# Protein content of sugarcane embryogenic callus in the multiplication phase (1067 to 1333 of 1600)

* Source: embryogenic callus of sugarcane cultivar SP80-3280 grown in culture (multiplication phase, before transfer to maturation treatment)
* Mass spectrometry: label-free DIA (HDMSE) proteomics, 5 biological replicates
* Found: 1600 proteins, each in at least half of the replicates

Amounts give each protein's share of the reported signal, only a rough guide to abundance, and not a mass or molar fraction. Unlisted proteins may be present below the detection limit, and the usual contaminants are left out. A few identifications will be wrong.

proteasome subunit alpha type-7-A (Sspon.06G0003910-1A): 0.019%; UDP-glucose 6-dehydrogenase 4 (Sspon.01G0006050-1A): 0.019%; tryptophan--tRNA ligase, cytoplasmic (Sspon.02G0028120-2B): 0.019%; Membrane steroid-binding protein 1 (Sspon.01G0020890-1A): 0.019%; Malate dehydrogenase, glyoxysomal (Sspon.02G0032270-3D): 0.019%; NADP-dependent malic enzyme, chloroplastic (Sspon.07G0011420-1A): 0.019%; 40S ribosomal protein S10-1 (Sspon.07G0029580-1P): 0.019%; hexokinase-5 (Sspon.03G0006720-1P): 0.019%; Linoleate 9S-lipoxygenase 2 (Sspon.03G0001400-1P): 0.019%; endoplasmin homolog (Sspon.08G0001270-1A): 0.019%; caffeic acid 3-O-methyltransferase (Sspon.04G0021730-2C): 0.019%; importin-5 isoform X2 (Sspon.02G0034720-2C): 0.019%; glucose-6-phosphate 1-dehydrogenase, cytoplasmic isoform-like (Sspon.04G0008880-1A): 0.019%; 2-oxoglutarate dehydrogenase E1 component (Sspon.05G0012790-1A): 0.019%; Reactive Intermediate Deaminase A, chloroplastic (Sspon.02G0006700-1A): 0.019%.
3-hydroxyisobutyryl-CoA hydrolase-like protein 3, mitochondrial isoform X2 (Sspon.08G0028780-1D): 0.019%; peroxidase 16 (Sspon.08G0002660-3C): 0.019%; peroxidase 16 (Sspon.08G0002660-2B): 0.019%; pyrophosphate-energized vacuolar membrane proton pump (Sspon.08G0013440-3D): 0.019%; isocitrate dehydrogenase (Sspon.03G0016690-1A): 0.018%; glutamate--cysteine ligase A, chloroplastic (Sspon.07G0014260-3D): 0.018%; eukaryotic translation initiation factor 3 subunit D-like (Sspon.03G0009580-1A): 0.018%; phosphoenolpyruvate carboxylase, housekeeping isozyme (Sspon.03G0031100-1B): 0.018%; beta-glucosidase 1 (Sspon.03G0018780-1A): 0.018%; Ubiquitin receptor RAD23c (Sspon.08G0010390-3D): 0.018%; 40S ribosomal protein S14 (Sspon.04G0010770-3C): 0.018%; isocitrate dehydrogenase (Sspon.05G0007390-1A): 0.018%; aspartyl protease 25 (Sspon.01G0004730-3D): 0.018%; Protein TolB (Sspon.01G0032240-2B): 0.018%; mitochondrial-processing peptidase subunit alpha-like (Sspon.03G0022790-3C): 0.018%.
probable cytosolic oligopeptidase A (Sspon.04G0021470-1P): 0.018%; ruvB-like protein 1 (Sspon.03G0003410-1A): 0.018%; cytochrome b-c1 complex subunit Rieske, mitochondrial (Sspon.05G0026170-1B): 0.018%; Serine--tRNA ligase cytoplasmic (Sspon.01G0005410-1A): 0.018%; protein disulfide isomerase-like 5-2 (Sspon.05G0011220-3D): 0.018%; glutamate--tRNA ligase, cytoplasmic (Sspon.01G0002360-2B): 0.018%; mitochondrial-processing peptidase subunit alpha-like (Sspon.07G0003890-1A): 0.018%; peroxisomal fatty acid beta-oxidation multifunctional protein (Sspon.04G0013020-2B): 0.018%; 26S proteasome regulatory subunit RPN13 (Sspon.07G0000490-1A): 0.018%; pyruvate kinase, cytosolic isozyme (Sspon.03G0016650-1A): 0.018%; pyruvate dehydrogenase E1 component subunit alpha-2, mitochondrial (Sspon.04G0003870-1P): 0.018%; exportin-2 (Sspon.01G0026910-2C): 0.018%; NADH dehydrogenase [ubiquinone] 1 alpha subcomplex subunit 9, mitochondrial (Sspon.04G0035140-1P): 0.018%; eukaryotic translation initiation factor 2 subunit beta (Sspon.01G0038130-2D): 0.018%; predicted protein (Sspon.06G0005130-3C): 0.018%.
Aconitate hydratase 3 mitochondrial (Sspon.05G0015490-2D): 0.018%; argininosuccinate lyase, chloroplastic (Sspon.01G0008190-1A): 0.018%; phosphoserine aminotransferase 1, chloroplastic-like (Sspon.01G0003170-1A): 0.018%; phosphomannomutase/phosphoglucomutase isoform X1 (Sspon.02G0019370-1A): 0.018%; cationic peroxidase SPC4 (Sspon.03G0038100-1C): 0.018%; T-complex protein 1 subunit epsilon (Sspon.02G0025520-4D): 0.017%; methylcrotonoyl-CoA carboxylase subunit alpha, mitochondrial (Sspon.02G0030710-3D): 0.017%; aspartic proteinase-like (Sspon.03G0015960-3C): 0.017%; putative aldehyde dehydrogenase MIS1 (Sspon.07G0003260-3D): 0.017%; Fanconi anemia group I protein homolog (Sspon.01G0009320-1A): 0.017%; peroxidase 3 (Sspon.02G0044070-1B): 0.017%; pre-mRNA cleavage factor Im 25 kDa subunit 2 (Sspon.05G0000420-1A): 0.017%; binding (Sspon.08G0009820-1A): 0.017%; eukaryotic translation initiation factor 3 subunit M-like (Sspon.03G0022180-1P): 0.017%; transmembrane protein 214-A (Sspon.03G0035610-1B): 0.017%.
aspartate--tRNA ligase 2, cytoplasmic-like (Sspon.03G0024450-1A): 0.017%; T-complex protein 1 subunit zeta 1 (Sspon.02G0032960-1B): 0.017%; mannosylglycoprotein endo-beta-mannosidase (Sspon.07G0008690-1A): 0.017%; multiple organellar RNA editing factor 1, mitochondrial (Sspon.05G0016210-1A): 0.017%; probable calcium-binding protein CML7 (Sspon.06G0024440-1B): 0.017%; nicotinate-nucleotide pyrophosphorylase [carboxylating], chloroplastic (Sspon.02G0008290-2B): 0.017%; GTP-binding protein YPTM2 (Sspon.04G0007070-1A): 0.017%; isocitrate dehydrogenase (Sspon.03G0016690-2B): 0.017%; putative disease resistance protein RGA1 (Sspon.07G0020390-1A): 0.017%; Ubiquitin carboxyl-terminal hydrolase 13 (Sspon.02G0042210-1B): 0.017%; phosphoribosylformylglycinamidine cyclo-ligase, chloroplastic/mitochondrial (Sspon.07G0024870-1B): 0.017%; RAN GTPase-activating protein 2 (Sspon.04G0008350-2C): 0.017%; soluble inorganic pyrophosphatase 6, chloroplastic (Sspon.04G0022360-1P): 0.017%; low-temperature-induced cysteine proteinase (Sspon.07G0000930-2B): 0.017%; monodehydroascorbate reductase (Sspon.06G0004300-2D): 0.017%.
chlorophyll a-b binding protein CP26, chloroplastic (Sspon.05G0016910-1A): 0.017%; patellin-3 isoform X2 (Sspon.07G0007390-2B): 0.017%; peroxidase 72 (Sspon.03G0043010-1C): 0.017%; putative L-cysteine desulfhydrase 1 (Sspon.03G0034520-1T): 0.016%; Cullin-associated NEDD8-dissociated protein 1 (Sspon.04G0017510-4D): 0.016%; 26S protease regulatory subunit 7A (Sspon.08G0022610-3D): 0.016%; serine/threonine-protein kinase SAPK7 (Sspon.05G0011250-1P): 0.016%; HMG1/2-like protein (Sspon.02G0008370-4D): 0.016%; ATP-dependent Clp protease proteolytic subunit (Sspon.04G0007720-1P): 0.016%; Glutamate synthase 1 (Sspon.03G0009080-1A): 0.016%; 26S proteasome non-ATPase regulatory subunit 2 homolog A (Sspon.04G0018460-1A): 0.016%; Fasciclin-like arabinogalactan protein 2 (Sspon.07G0012270-1A): 0.016%; Serine hydroxymethyltransferase 4 (Sspon.02G0029860-1A): 0.016%; 3-hydroxybutyryl-CoA dehydrogenase (Sspon.03G0045720-1D): 0.016%; DEAD-box ATP-dependent RNA helicase 34 (Sspon.04G0021450-1B): 0.016%.
Serine/threonine-protein phosphatase 2A 65 kDa regulatory subunit A beta isoform (Sspon.08G0006290-2B): 0.016%; eukaryotic translation initiation factor 3 subunit K (Sspon.01G0004590-1A): 0.016%; ras-related protein Rab7 (Sspon.03G0024570-1A): 0.016%; probable ATP synthase 24 kDa subunit, mitochondrial (Sspon.04G0018960-1A): 0.016%; inositol-tetrakisphosphate 1-kinase 1 (Sspon.01G0015220-1A): 0.016%; Spliceosome RNA helicase BAT1 isoform 1 (Sspon.07G0000580-1A): 0.016%; Inositol 134-trisphosphate 5/6-kinase 4 (Sspon.02G0009980-1A): 0.016%; cullin-1 (Sspon.07G0013010-4D): 0.016%; ABC transporter E family member 2 (Sspon.01G0036530-1P): 0.016%; thiosulfate/3-mercaptopyruvate sulfurtransferase 2 isoform X1 (Sspon.02G0030830-4D): 0.016%; proline iminopeptidase (Sspon.07G0004440-2B): 0.016%; electron transfer flavoprotein subunit beta, mitochondrial (Sspon.05G0013920-1T): 0.016%; Hypersensitive-induced response protein 1 (Sspon.02G0016040-1P): 0.016%; glycine-rich RNA-binding protein 2 (Sspon.03G0028260-1P): 0.016%; Indole-3-acetaldehyde oxidase (Sspon.01G0029940-1P): 0.016%.
poly (Sspon.04G0012020-2D): 0.016%; EF hand family protein (Sspon.01G0012260-1A): 0.016%; T-complex protein 1 subunit eta (Sspon.04G0013530-1A): 0.015%; ubiquitin-activating enzyme E1 3 isoform X1 (Sspon.02G0000460-1A): 0.015%; S-formylglutathione hydrolase (Sspon.03G0026970-3D): 0.015%; bifunctional 3-dehydroquinate dehydratase/shikimate dehydrogenase, chloroplastic isoform X3 (Sspon.02G0028010-3C): 0.015%; probable phosphoribosylformylglycinamidine synthase, chloroplastic/mitochondrial (Sspon.01G0026970-2D): 0.015%; eukaryotic translation initiation factor 3 subunit L-like (Sspon.03G0024710-2B): 0.015%; protein NUCLEAR FUSION DEFECTIVE 2 (Sspon.01G0063130-1P): 0.015%; ras GTPase-activating protein-binding protein 2 (Sspon.02G0004250-1A): 0.015%; heat shock 70 kDa protein, mitochondrial (Sspon.02G0013930-3C): 0.015%; Heterogeneous nuclear ribonucleoprotein 1 (Sspon.01G0019110-1P): 0.015%; Protein TolB (Sspon.01G0032240-3D): 0.015%; probable anion transporter 4, chloroplastic (Sspon.03G0033360-1B): 0.015%; UDP-sulfoquinovose synthase, chloroplastic (Sspon.01G0024940-3D): 0.015%.
glycolipid transfer protein 1 (Sspon.08G0023270-1B): 0.015%; Phosphoenolpyruvate carboxylase 2 (Sspon.06G0007310-4D): 0.015%; methyl binding domain108 (Sspon.02G0011320-2B): 0.015%; NAD(P)H dehydrogenase (quinone) FQR1 (Sspon.03G0030500-2C): 0.015%; probable plastid-lipid-associated protein 2, chloroplastic (Sspon.05G0025490-2C): 0.015%; Alba DNA/RNA-binding protein (Sspon.03G0021940-1P): 0.015%; SUMO-activating enzyme subunit 2 (Sspon.02G0008020-1P): 0.015%; elongation factor Ts, mitochondrial (Sspon.03G0012740-1A): 0.015%; protein HEAT INTOLERANT 4 (Sspon.05G0008110-2B): 0.015%; COP9 signalosome complex subunit 1 (Sspon.01G0000970-1A): 0.015%; methylmalonate-semialdehyde dehydrogenase [acylating], mitochondrial (Sspon.02G0023160-2C): 0.015%; KH domain-containing protein (Sspon.06G0013080-2B): 0.015%; isovaleryl-CoA dehydrogenase, mitochondrial (Sspon.07G0014420-1A): 0.015%; aldose 1-epimerase (Sspon.05G0010010-2B): 0.015%; putative alpha-glucosidase (Sspon.08G0003790-4D): 0.015%.
stress-related protein (Sspon.02G0001270-1P): 0.015%; 11-beta-hydroxysteroid dehydrogenase 1B (Sspon.02G0002410-1A): 0.015%; predicted protein (Sspon.06G0011180-1A): 0.015%; Calcium-binding EF-hand family protein (Sspon.01G0016500-2B): 0.015%; pro-resilin precursor (Sspon.08G0011050-1A): 0.015%; cortical cell-delineating protein-like (Sspon.01G0045920-1B): 0.015%; nicalin (Sspon.06G0023760-2C): 0.014%; bifunctional protein FolD 4, chloroplastic (Sspon.04G0029560-1B): 0.014%; chaperone protein ClpB1 (Sspon.07G0022540-1P): 0.014%; puromycin-sensitive aminopeptidase (Sspon.06G0000200-2P): 0.014%; importin subunit beta-1 (Sspon.04G0002700-1A): 0.014%; 1-aminocyclopropane-1-carboxylate oxidase 1 (Sspon.03G0042170-2D): 0.014%; aminopeptidase M1-A (Sspon.04G0015030-4D): 0.014%; probable nucleolar protein 5-2 (Sspon.01G0009770-1A): 0.014%; ras-related protein Rab11C (Sspon.01G0047980-1B): 0.014%.
translin (Sspon.01G0018660-1A): 0.014%; enoyl-[acyl-carrier-protein] reductase (Sspon.07G0027200-1B): 0.014%; beta-ureidopropionase (Sspon.02G0007510-2B): 0.014%; probable mannose-1-phosphate guanylyltransferase 1 (Sspon.01G0001840-1A): 0.014%; annexin D7 (Sspon.08G0011360-1A): 0.014%; fumarylacetoacetase (Sspon.04G0015770-1A): 0.014%; electron transfer flavoprotein subunit alpha, mitochondrial (Sspon.01G0047560-2D): 0.014%; 2-isopropylmalate synthase A (Sspon.07G0028350-1B): 0.014%; DEK domain-containing chromatin associated protein (Sspon.01G0022790-1A): 0.014%; thiosulfate/3-mercaptopyruvate sulfurtransferase 1, mitochondrial (Sspon.04G0017580-1A): 0.014%; ABC transporter F family member 4 (Sspon.02G0051760-1C): 0.014%; polygalacturonase inhibitor 1 (Sspon.02G0004830-1A): 0.014%; Trimeric LpxA-like enzyme (Sspon.04G0000940-1A): 0.014%; eukaryotic translation initiation factor 3 subunit H (Sspon.05G0013180-1A): 0.014%, found in 4 of 5; chaperone protein ClpB2, chloroplastic (Sspon.01G0012590-1T): 0.014%.
mitochondrial outer membrane protein porin 2 (Sspon.07G0003280-1A): 0.014%; heat shock 70 kDa protein, mitochondrial-like (Sspon.01G0021730-2B): 0.014%; tetratricopeptide repeat (TPR)-containing protein (Sspon.03G0041730-1C): 0.014%; isocitrate dehydrogenase (Sspon.04G0009090-1A): 0.014%; probable xyloglucan endotransglucosylase/hydrolase protein 23 (Sspon.08G0002580-1A): 0.014%; Heat shock 70 kDa protein 6 chloroplastic (Sspon.03G0001660-1A): 0.014%; dnaJ protein homolog (Sspon.01G0029830-2D): 0.014%; nucleolar protein NOP56-like protein (Sspon.01G0009840-3D): 0.014%; Nucleoside diphosphate kinase 1 (Sspon.02G0007310-1A): 0.014%; 5-enolpyruvylshikimate-3-phosphate synthase (Sspon.08G0016210-1A): 0.014%; SKP1-like protein 1A (Sspon.06G0013850-1A): 0.014%; ruvB-like 2 (Sspon.02G0047490-2D): 0.014%; alanine--tRNA ligase (Sspon.07G0037800-1D): 0.014%; protein CROWDED NUCLEI 1 (Sspon.04G0005180-1A): 0.014%; plasma membrane ATPase 4 (Sspon.08G0004920-1A): 0.014%.
Dipeptidyl peptidase family member 6 (Sspon.08G0011650-1A): 0.013%; superoxide dismutase (Sspon.07G0010420-1A): 0.013%; heat shock protein 90-6, mitochondrial (Sspon.02G0044450-3D): 0.013%; UDP-sugar pyrophosphorylase (Sspon.08G0002150-2B): 0.013%; putative linoleate 9S-lipoxygenase 4 (Sspon.01G0025830-1A): 0.013%; USP family protein (Sspon.03G0005280-3C): 0.013%; acyl-coenzyme A oxidase 4, peroxisomal (Sspon.07G0012160-1A): 0.013%; glucan endo-1,3-beta-glucosidase 6 (Sspon.04G0018590-1A): 0.013%; inositol-3-phosphate synthase (Sspon.01G0005150-1A): 0.013%; glycylpeptide N-tetradecanoyltransferase 1 (Sspon.03G0031530-2D): 0.013%; Nucleic acid binding protein (Sspon.01G0020450-2B): 0.013%; aminopeptidase M1-A (Sspon.04G0015030-1A): 0.013%; beta-adaptin-like protein C (Sspon.01G0010070-1A): 0.013%; DEAD-box ATP-dependent RNA helicase 37 (Sspon.01G0030530-2D): 0.013%; beta-glucosidase 7 (Sspon.01G0025930-3C): 0.013%.
venom phosphodiesterase 2-like (Sspon.03G0036770-1B): 0.013%; isopentenyl-diphosphate Delta-isomerase I (Sspon.02G0006000-1A): 0.013%; RGG repeats nuclear RNA binding protein A (Sspon.07G0000500-1A): 0.013%; mitogen-activated protein kinase 1 (Sspon.08G0014700-3D): 0.013%; glyoxylate/succinic semialdehyde reductase 1 (Sspon.04G0010990-2B): 0.013%; mitogen-activated protein kinase 6 (Sspon.01G0013460-1A): 0.013%; Coatomer subunit beta'-3 (Sspon.04G0015280-1A): 0.013%; Soluble inorganic pyrophosphatase (Sspon.07G0007080-2P): 0.013%; pathogenesis-related protein 1 (Sspon.02G0022820-3D): 0.013%; E3 ubiquitin-protein ligase UPL1 (Sspon.07G0033930-1C): 0.013%; isocitrate lyase (Sspon.02G0006430-1A): 0.012%; Arginine--tRNA ligase chloroplastic/mitochondrial (Sspon.07G0012250-1P): 0.012%; peroxisomal acyl-coenzyme A oxidase 1 (Sspon.08G0014240-1A): 0.012%; SNF1-related protein kinase regulatory subunit gamma-like PV42a (Sspon.04G0017870-1A): 0.012%; isocitrate lyase (Sspon.02G0006430-2B): 0.012%.
Monodehydroascorbate reductase 5 mitochondrial (Sspon.06G0011470-1A): 0.012%; 2-alkenal reductase (NADP(+)-dependent) (Sspon.03G0017900-1P): 0.012%; Receptor-like kinase TMK2 (Sspon.01G0027230-3D): 0.012%; probable bifunctional methylthioribulose-1-phosphate dehydratase/enolase-phosphatase E1 (Sspon.06G0014070-4D): 0.012%; carbamoyl-phosphate synthase large chain, chloroplastic (Sspon.03G0012910-2B): 0.012%; peroxidase 72 (Sspon.03G0013610-1A): 0.012%; NADH dehydrogenase [ubiquinone] 1 alpha subcomplex subunit 13-B (Sspon.01G0035440-1B): 0.012%; Monothiol glutaredoxin-S11 (Sspon.01G0020770-1A): 0.012%; peroxidase 72 (Sspon.03G0043020-1C): 0.012%; probable L-ascorbate peroxidase 7, chloroplastic (Sspon.04G0010390-1P): 0.012%; enhancer of mRNA-decapping protein 4 (Sspon.04G0004650-2B): 0.012%; DUF21 domain-containing protein At2g14520 (Sspon.01G0046430-1B): 0.012%; betaine aldehyde dehydrogenase (Sspon.05G0009730-3C): 0.012%; Hypersensitive-induced response protein-like protein 1 (Sspon.07G0000350-1A): 0.012%; protein EXORDIUM (Sspon.04G0002970-1A): 0.012%.
ATP-dependent Clp protease proteolytic subunit (Sspon.04G0007720-3C): 0.012%; glucose-6-phosphate isomerase 1, chloroplastic (Sspon.02G0012610-1A): 0.012%; achilleol B synthase (Sspon.06G0008680-2C): 0.012%; elongation factor 1-alpha (Sspon.02G0005260-1A): 0.012%; Non-symbiotic hemoglobin (Sspon.07G0004160-3D): 0.012%; protein Z (Sspon.01G0023340-1T): 0.012%; Caffeoyl-CoA O-methyltransferase 1 (Sspon.02G0012120-1A): 0.012%; sulfite oxidase (Sspon.06G0002680-1A): 0.012%; eukaryotic peptide chain release factor subunit 1-3 (Sspon.02G0034390-2P): 0.012%; phosphoglycerate kinase, chloroplastic (Sspon.03G0004290-4D): 0.012%; pto-interacting protein 1 (Sspon.03G0015870-1P): 0.012%; heat shock protein 90-5, chloroplastic-like (Sspon.06G0000530-2B): 0.012%; phytochrome C (Sspon.01G0049290-3D): 0.012%; ADP-ribosylation factor-like protein 8a (Sspon.01G0005550-2B): 0.012%; L-galactose dehydrogenase (Sspon.02G0030090-1T): 0.012%.
Coatomer subunit gamma (Sspon.01G0007780-2D): 0.011%; arginase 1, mitochondrial (Sspon.05G0015190-4D): 0.011%; heat shock 70 kDa protein, mitochondrial (Sspon.02G0011520-1A): 0.011%; pyruvate kinase 1, cytosolic (Sspon.05G0016160-1A): 0.011%; vesicle-fusing ATPase (Sspon.07G0004050-1P): 0.011%; protein phosphatase 1 regulatory subunit pprA (Sspon.04G0014710-2B): 0.011%; aldose 1-epimerase (Sspon.04G0009830-1P): 0.011%; phosphoglucan, water dikinase, chloroplastic-like (Sspon.07G0006830-3C): 0.011%; eukaryotic translation initiation factor 3 subunit C (Sspon.02G0011690-2B): 0.011%; chaperone protein ClpB3, mitochondrial (Sspon.04G0016830-2C): 0.011%; serine/threonine-protein phosphatase 2A activator (Sspon.08G0011420-2B): 0.011%; ATP phosphoribosyltransferase, chloroplastic-like (Sspon.02G0011850-2P): 0.011%; aspartate aminotransferase, mitochondrial (Sspon.04G0014500-2B): 0.011%; glucan endo-1,3-beta-glucosidase (Sspon.06G0019020-2B): 0.011%; hsp70-Hsp90 organizing protein (Sspon.04G0007360-1A): 0.011%.
probable serine protease EDA2 (Sspon.01G0021240-2B): 0.011%; Dihydroorotate dehydrogenase (quinone), mitochondrial (Sspon.03G0024760-1A): 0.011%; ATP-dependent 6-phosphofructokinase 6 (Sspon.01G0030410-1A): 0.011%; ubiquitin-conjugating enzyme E2 36 (Sspon.03G0009210-1P): 0.011%; TPR domain containing protein (Sspon.02G0025080-2B): 0.011%; UPF0613 protein PB24D3.06c (Sspon.02G0018010-1P): 0.011%; uncharacterized protein LOC8057528 (Sspon.03G0031190-1B): 0.011%; ATP-dependent 6-phosphofructokinase 3 (Sspon.03G0006890-3D): 0.011%; tubulin beta-2 chain (Sspon.07G0007970-1A): 0.011%; putative mediator of RNA polymerase II transcription subunit 37c (Sspon.01G0051980-1C): 0.011%; heat shock 70 kDa protein BIP2 (Sspon.01G0047060-1B): 0.011%; oil body-associated protein 2B (Sspon.03G0007240-2D): 0.011%.